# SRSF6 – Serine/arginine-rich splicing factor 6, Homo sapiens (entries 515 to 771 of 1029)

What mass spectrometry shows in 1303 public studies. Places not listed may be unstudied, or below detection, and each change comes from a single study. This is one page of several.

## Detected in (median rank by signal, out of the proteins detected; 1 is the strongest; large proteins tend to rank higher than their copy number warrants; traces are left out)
- jejunal enteroids  rank 1300 of 6700 (1 study)
- RH36 cells  rank 1100 of 4300 (1 study)
- granulosa cells  rank 950 of 3400 (3 studies, 680 to 2400)
- circulating osteoprogenitor cells  rank 870 of 2900 (1 study)
- Purkinje cells  rank 950 of 3400 (1 study)
- pancreatic cancer cells  rank 1300 of 6300 (3 studies, 540 to 1500)
- IGROV1 cells  rank 1200 of 5200 (1 study)
- prostate cancer organoids  rank 1400 of 7100 (1 study)
- H226 cells  rank 930 of 3100 (1 study)
- skin-derived mast cells  rank 1100 of 4100 (1 study)
- bladder cancer cell lines  rank 1200 of 4900 (1 study)
- intestine  rank 810 of 2400 (2 studies, 790 to 830)
- adipose tissue mast cells  rank 910 of 3000 (1 study)
- gingival fibroblasts (Homo sapiens with Human alphaherpesvirus 1)  rank 1200 of 5200 (1 study)
- kidney  rank 1100 of 3900 (5 studies, 780 to 2000)
- fibroblastic foci  rank 870 of 2700 (1 study)
- LX-2 cells  rank 1400 of 7300 (2 studies, 220 to 2700)
- A549 cells (Homo sapiens with Simian adenovirus Y25 with Severe acute respiratory syndrome coronavirus 2)  rank 1400 of 6400 (1 study)
- foreskin fibroblasts  rank 930 of 3000 (3 studies, 450 to 1500)
- WPMY-1 cells  rank 950 of 3100 (1 study)
- A549-ACE2 cells (Homo sapiens with Severe acute respiratory syndrome-related coronavirus)  rank 1300 of 5700 (1 study)
- Caki-1 cells  rank 810 of 2200 (3 studies, 580 to 1100)
- PC-3 cells  rank 1200 of 4900 (8 studies, middle half 880 to 1800)
- N/TERT keratinocytes  rank 1200 of 4700 (1 study)
- MKN cells  rank 820 of 2200 (1 study)
- 3D bone model  rank 1000 of 3300 (1 study)
- alveolar type 2 epithelial cells  rank 890 of 2600 (1 study)
- thyroid  rank 780 of 1900 (1 study)
- rectal cancer  rank 1100 of 4000 (1 study)
- iPSC-derived midbrain dopaminergic neurons  rank 1500 of 6800 (2 studies, 550 to 2400)
- craniopharyngioma  rank 1100 of 3600 (1 study)
- skin organoid epidermis  rank 1500 of 7100 (1 study)
- 1BR3-hTERT cells  rank 1500 of 7400 (1 study)
- lung alveoli  rank 740 of 1700 (1 study)
- metastatic pancreatic ductal adenocarcinoma tumor  rank 1500 of 7000 (1 study)
- lung tumor  rank 1100 of 3500 (2 studies, 890 to 1200)
- breast  rank 1200 of 4200 (4 studies, 280 to 2600)
- pancreatic tumor  rank 910 of 2600 (3 studies, 840 to 1200)
- germinal vesicle oocytes  rank 1400 of 6000 (1 study)
- TT cells  rank 1600 of 8100 (1 study)
- mesenchymal stem cells  rank 1300 of 4800 (4 studies, 430 to 2500)
- MRC-5 cells  rank 1100 of 3500 (1 study)
- LN-229 cells  rank 980 of 2900 (1 study)
- HMy2.C1R cells  rank 1600 of 7700 (1 study)
- pancreatic ductal adenocarcinoma cells  rank 700 of 1400 (1 study)
- skull  rank 1200 of 4200 (2 studies)
- HFE cells  rank 760 of 1700 (1 study)
- SeAx cells  rank 1100 of 3500 (1 study)
- olfactory mucosa  rank 1100 of 3300 (1 study)
- high-grade glioma  rank 1100 of 3500 (2 studies, 450 to 1700)
- SK-MEL-239 cells  rank 1300 of 4700 (1 study)
- tumor-associated macrophages  rank 1300 of 4700 (2 studies, 850 to 1700)
- amniotic fluid cells  rank 980 of 2700 (1 study)
- valve interstitial cells  rank 1600 of 7600 (1 study)
- hepatic stellate cells  rank 1500 of 6400 (1 study)
- skeletal muscle organoids  rank 570 of 920 (1 study)
- iPSC-derived neurons  rank 1600 of 6800 (6 studies, 740 to 2900)
- enteroids  rank 1500 of 6300 (1 study)
- testis  rank 1400 of 5700 (1 study)
- induced hepatocytes  rank 1500 of 5900 (1 study)
- hepatocyte spheroids  rank 1100 of 3200 (3 studies, 1100 to 2200)
- pancreatic β-like cell spheroids  rank 930 of 2400 (1 study)
- ACH-3P cells  rank 980 of 2600 (1 study)
- pelvis  rank 1400 of 5400 (1 study)
- glioblastoma tumor  rank 1100 of 3100 (1 study)
- iPSC-derived macrophages  rank 1300 of 4500 (4 studies, 330 to 2900)
- thyroid gland  rank 1200 of 4100 (2 studies, 770 to 1700)
- proximal colon  rank 770 of 1600 (1 study)
- exocrine pancreas parenchyma  rank 970 of 2500 (1 study)
- dentate gyrus  rank 1400 of 4900 (1 study)
- SK-BR-3 cells  rank 1500 of 5700 (2 studies, 200 to 2700)
- bronchial epithelial cells  rank 1200 of 3700 (3 studies, 930 to 3100)
- SUM159PT cells  rank 1500 of 5600 (5 studies, 420 to 3000)
- microglia  rank 1700 of 7200 (1 study)
- dental pulp stem cells  rank 1300 of 4400 (1 study)
- distal colon  rank 790 of 1600 (1 study)
- jejunal enterocytes  rank 1600 of 6200 (1 study)
- seminal vesicle  rank 850 of 1800 (1 study)
- mammary epithelial and breast cancer cell lines  rank 1300 of 4300 (1 study)
- entorhinal cortex  rank 1400 of 4800 (1 study)
- breast lobules  rank 600 of 900 (1 study)
- bone marrow stromal stem cells  rank 1200 of 3700 (1 study)
- KURAMOCHI cells  rank 1400 of 5100 (1 study)
- NB1 cells  rank 1900 of 8300 (2 studies, 680 to 3000)
- colon mucosa  rank 1300 of 4200 (3 studies, 880 to 1800)
- adrenal gland  rank 1600 of 6300 (3 studies, 1400 to 3800)
- terminal ileum  rank 810 of 1500 (1 study)
- endothelial cells  rank 1100 of 2700 (2 studies, 310 to 1800)
- glioma stem cells  rank 1800 of 7000 (3 studies, 1200 to 2500)
- BT40 cells  rank 1400 of 4600 (1 study)
- OVSAHO cells  rank 1500 of 5000 (1 study)
- glomerulus  rank 1000 of 2300 (2 studies, 360 to 1700)
- HaCaT cells (Homo sapiens with Human alphaherpesvirus 1)  rank 1600 of 5800 (1 study)
- LGG275 astrocytoma cells  rank 1600 of 5300 (1 study)
- epidermis of skin equivalent  rank 1300 of 3700 (1 study)
- blood neutrophils  rank 1400 of 4100 (5 studies, 750 to 1800)
- HCC38 cells  rank 670 of 960 (1 study)
- HLE-B3 cells  rank 1500 of 4600 (1 study)
- THP-1 cells (Homo sapiens with Mycobacterium marinum)  rank 1200 of 3100 (1 study)
- nasal secretions  rank 810 of 1400 (1 study)
- SNU-475 cells  rank 700 of 1000 (1 study)
- liver  rank 1500 of 4800 (17 studies, middle half 1300 to 1800)
- cerebellum  rank 1400 of 3800 (2 studies, 1300 to 1400)
- diffuse intrinsic pontine glioma cells  rank 1100 of 2600 (1 study)
- jejunal mucosa  rank 1800 of 6400 (1 study)
- CaOV3 cells  rank 1600 of 5000 (1 study)
- NUGC cells  rank 1100 of 2200 (1 study)
- meningioma  rank 730 of 1100 (1 study)
- ovary  rank 1100 of 2300 (1 study)
- skeletal muscle  rank 1200 of 3000 (3 studies, 300 to 1600)
- ovarian clear cell carcinoma cells  rank 1800 of 6100 (1 study)
- osteoblasts  rank 1900 of 7100 (1 study)
- urinary bladder  rank 1500 of 4600 (1 study)
- OCI-Ly1 cells  rank 2000 of 7900 (1 study)
- iPSC-derived cortical neurons  rank 1700 of 5500 (2 studies, 540 to 2800)
- lentoid bodies  rank 2100 of 8700 (1 study)
- UMRC-2 cells  rank 1100 of 2400 (1 study)
- urothelial tumor cells  rank 1400 of 3700 (1 study)
- stratum corneum  rank 1400 of 3500 (1 study)
- pluripotent stem cell-derived neurons  rank 1500 of 4100 (1 study)
- HCC1937 cells  rank 1500 of 4100 (1 study)
- monocytes (Homo sapiens with Zika virus)  rank 1200 of 2800 (1 study)
- spleen  rank 1300 of 3200 (1 study)
- H292 cells  rank 970 of 1700 (1 study)
- HMC3 cells  rank 2100 of 8100 (2 studies, 170 to 4100)
- substantia nigra  rank 1700 of 5200 (1 study)
- CD4+CCR6+ T cells  rank 1700 of 5000 (1 study)
- pancreatic stroma  rank 1100 of 2000 (1 study)
- cancer cell lines  rank 2000 of 6900 (2 studies, 480 to 3600)
- NCI-H1568 cells  rank 2100 of 7200 (1 study)
- myoblasts  rank 1300 of 2700 (2 studies, 910 to 1600)
- GAMG cells  rank 2000 of 7000 (2 studies, 580 to 3500)
- cervical squamous cell carcinoma cells  rank 2000 of 6300 (1 study)
- fibroblasts (Homo sapiens with Human betaherpesvirus 5)  rank 2000 of 6900 (1 study)
- CD8+ T cell clones  rank 1300 of 2800 (1 study)
- HFFF-TERT fibroblasts (Homo sapiens with human cytomegalovirus)  rank 2100 of 7300 (1 study)
- glioblastoma stem cells  rank 1300 of 2900 (2 studies, 980 to 1700)
- differentiated neural progenitor cells  rank 1900 of 5900 (1 study)
- teratoma  rank 1500 of 3400 (1 study)
- tumor interstitial fluid  rank 1200 of 2200 (1 study)
- SNU-C5 cells (Homo sapiens with Escherichia coli)  rank 2400 of 9100 (1 study)
- dermal lymphatic endothelial cells  rank 1700 of 4600 (1 study)
- MDA-MB-415 cells  rank 1600 of 4000 (1 study)
- HFFF2 cells (Homo sapiens with Human betaherpesvirus 5)  rank 2100 of 6800 (1 study)
- pancreatic ductal adenocarcinoma xenograft (Homo sapiens with Mus musculus)  rank 1300 of 2800 (1 study)
- MCF7-TR cells  rank 1400 of 3100 (1 study)
- hepatocytes  rank 1500 of 3500 (7 studies, 1200 to 1900)
- skeletal muscle myotubes  rank 1500 of 3600 (1 study)
- KGN cells  rank 1600 of 4100 (3 studies, 470 to 1800)
- THP-1 macrophages (Homo sapiens with Vaccinia virus)  rank 2200 of 7200 (1 study)
- SNU-C5 cells  rank 2300 of 8000 (1 study)
- cortical organoids  rank 1800 of 4800 (3 studies, 810 to 2500)
- trophoblast stem cells  rank 1900 of 5200 (2 studies, 780 to 2900)
- 2-cell embryo  rank 2000 of 6100 (1 study)
- hippocampus  rank 1800 of 4700 (2 studies, 1600 to 2000)
- SaOS-2 cells  rank 1900 of 5400 (2 studies, 1100 to 2700)
- stem cell-derived cerebral organoids  rank 1900 of 5600 (1 study)
- ileum  rank 1600 of 3500 (1 study)
- urothelial tumoroids  rank 1600 of 3800 (1 study)
- meibomian gland carcinoma cells  rank 1600 of 3800 (1 study)
- anterior lens capsule  rank 2000 of 5500 (1 study)
- infrarenal aorta  rank 1300 of 2300 (1 study)
- olfactory neuroepithelial cells  rank 1500 of 2900 (1 study)
- brain  rank 1900 of 4700 (5 studies, 830 to 2800)
- dermal microvascular endothelial cells  rank 2200 of 6700 (2 studies, 1100 to 3300)
- HepAD38 cells  rank 1800 of 4400 (1 study)
- colorectal cancer organoids  rank 1900 of 4600 (4 studies, 490 to 2500)
- neutrophils  rank 1600 of 3200 (3 studies, 1200 to 2000)
- Tig120 fibroblasts  rank 1600 of 3500 (1 study)
- intestinal organoid monolayers (Homo sapiens with microbial community)  rank 2200 of 6300 (1 study)
- COR-L24 cells  rank 2600 of 8500 (1 study)
- placenta barrier model  rank 2300 of 7000 (1 study)
- placental villi  rank 1600 of 3200 (1 study)
- AML blasts  rank 2100 of 5800 (2 studies, 600 to 3700)
- A1847 cells  rank 1900 of 4400 (1 study)
- anus  rank 1400 of 2600 (1 study)
- endometrium  rank 1800 of 4000 (1 study)
- cancer-associated fibroblasts  rank 2400 of 6700 (2 studies, 400 to 4300)
- myoblasts (Homo sapiens with Zika virus)  rank 1600 of 3300 (1 study)
- olfactory bulb  rank 1500 of 2700 (1 study)
- kidney tubular epithelial cells  rank 2800 of 9200 (1 study)
- cardiac fibroblasts  rank 1700 of 3200 (2 studies, 1200 to 2200)
- kidney tubulointerstitium  rank 2500 of 6800 (1 study)
- carotid atherosclerotic plaque  rank 2000 of 4400 (1 study)
- monocyte-derived dendritic cells  rank 1400 of 2100 (1 study)
- WI-38 cells  rank 1500 of 2500 (1 study)
- synovial fibroblasts  rank 1900 of 4100 (2 studies, 770 to 3100)
- sonicate fluid  rank 1600 of 2700 (1 study)
- meninges  rank 1800 of 3100 (1 study)
- retina  rank 2000 of 4100 (2 studies, 1200 to 2800)
- paraganglioma  rank 1900 of 3500 (1 study)
- HepaRG cells  rank 1600 of 2400 (1 study)
- renal proximal tubular epithelial cells  rank 2800 of 7500 (1 study)
- HFFF2 cells  rank 2600 of 6700 (1 study)
- OVCAR-8 cells  rank 2500 of 6000 (3 studies, 940 to 2800)
- lung microvascular endothelial cells  rank 2200 of 4600 (1 study)
- renal proximal tubular epithelial cells (Homo sapiens with BK polyomavirus)  rank 2800 of 7500 (1 study)
- QH cells  rank 1900 of 3500 (1 study)
- LM2 cells  rank 2800 of 7100 (1 study)
- HFFF-TERT fibroblasts  rank 2700 of 6900 (2 studies, 2400 to 3000)
- MDA-MB-231-LM2 cells  rank 2500 of 5600 (1 study)
- ABC-1 cells  rank 1900 of 3300 (1 study)
- low-grade serous ovarian cancer cells  rank 1900 of 3400 (1 study)
- bone marrow mesenchymal stromal cells  rank 2300 of 4800 (2 studies, 1500 to 3100)
- HFFF-TERT fibroblasts (Homo sapiens with Vaccinia virus)  rank 2800 of 6900 (2 studies, 2500 to 3200)
- RD cells (Homo sapiens with Enterovirus A71)  rank 1800 of 2600 (1 study)
- HCCLM3 cells  rank 2600 of 5800 (1 study)
- iPSC-derived neuronal cells  rank 3000 of 7600 (1 study)
- BxPC-3 cells  rank 2000 of 3300 (3 studies, 540 to 2000)
- cultured adipocytes  rank 2700 of 6000 (1 study)
- B cells  rank 1900 of 2900 (3 studies, 170 to 2000)
- MCF7 and T47D cells  rank 3100 of 7400 (1 study)
- placental villi (Homo sapiens with Zika virus)  rank 2000 of 3200 (1 study)
- fibroblasts (Homo sapiens with human cytomegalovirus)  rank 2900 of 6600 (1 study)
- pancreatic cancer cell lines  rank 2100 of 3500 (1 study)
- RC-K8 cells  rank 3200 of 7800 (1 study)
- soleus muscle  rank 2200 of 3600 (1 study)
- urothelial cells  rank 3200 of 7500 (1 study)
- intestinal epithelial cell monolayers  rank 2800 of 5500 (1 study)
- cerebral cortex  rank 2800 of 5600 (3 studies, 1800 to 3600)
- iPSC-derived endothelial cells  rank 3100 of 6700 (1 study)
- urothelial cells (Homo sapiens with BK polyomavirus)  rank 3300 of 7500 (1 study)
- pancreatic stellate cells  rank 2500 of 4200 (1 study)
- iPSC-derived dopaminergic neurons  rank 3600 of 8800 (1 study)
- heart  rank 2600 of 4300 (2 studies, 2200 to 2900)
- HFFF-TERT fibroblasts (Homo sapiens with Human betaherpesvirus 5)  rank 3500 of 7000 (2 studies, 3100 to 3900)
- right atrium  rank 3100 of 5200 (2 studies, 2600 to 3500)
- parietal cortex  rank 2600 of 3700 (1 study)
- prefrontal cortex  rank 4000 of 8500 (1 study)
- JJN-3 cells  rank 4100 of 8400 (1 study)
- fibroblasts (Homo sapiens with Murine respirovirus)  rank 3900 of 7300 (1 study)
- NCI-H929 cells  rank 4200 of 8500 (1 study)
- bronchial epithelial cells (Homo sapiens with Severe acute respiratory syndrome coronavirus 2)  rank 3400 of 5400 (1 study)
- hippocampal graft (Homo sapiens with Mus musculus)  rank 4200 of 7600 (1 study)
- bronchial epithelial cells (Homo sapiens with Severe acute respiratory syndrome-related coronavirus)  rank 3500 of 5400 (1 study)
- left atrium  rank 3600 of 5300 (1 study)
- D283 Med cells  rank 4800 of 9600 (1 study)
- interventricular septum  rank 3700 of 5400 (1 study)
- K029A cells  rank 4500 of 6600 (1 study)

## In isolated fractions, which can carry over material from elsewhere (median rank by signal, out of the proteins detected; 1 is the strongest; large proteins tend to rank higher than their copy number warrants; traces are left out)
- HEK293T cells, microsomes  rank 77 of 6400 (1 study)
- HEK293 cells, nucleus  rank 39 of 1200 (1 study)
- hippocampus, RIPA buffer extract  rank 85 of 4200 (1 study)
- A549 cells, nucleus  rank 53 of 1500 (1 study)
- HEK293F cells, nucleus  rank 99 of 5100 (1 study)
- REH cells, nucleus  rank 62 of 1400 (1 study)
- Jurkat cells, nucleus  rank 77 of 1900 (1 study)
- U2OS cells, nucleus  rank 94 of 2300 (2 studies, 46 to 140)
- MDA-MB-231 cells, nucleus  rank 140 of 4600 (1 study)
- BLaER1 cells, chromatin  rank 150 of 4800 (1 study)
- U2OS cells, chromatin  rank 150 of 3600 (2 studies, 55 to 240)
- BEAS-2B cells, nucleus  rank 150 of 3600 (1 study)
- HEK293T cells, polyG inclusions  rank 63 of 520 (1 study)
- HEK293 cells, chromatin  rank 190 of 4500 (1 study)
- H1299 cells, nuclear inclusions  rank 180 of 3300 (1 study)
- KBM-7 cells, chromatin  rank 180 of 3200 (1 study)
- MDA-MB-231 cells, membranes  rank 210 of 4300 (1 study)
- HEK293 cells, nucleoplasm  rank 220 of 3700 (2 studies, 210 to 220)